Bos taurus PHAX Phosphorylated adapter RNA export protein

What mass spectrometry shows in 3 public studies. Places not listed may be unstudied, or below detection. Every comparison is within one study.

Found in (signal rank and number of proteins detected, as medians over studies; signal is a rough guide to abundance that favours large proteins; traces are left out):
- submandibular gland	#2000 of 3100 (1 study)
- testis	#2700 of 4400 (1 study)
- granulosa cells	#2600 of 4100 (1 study)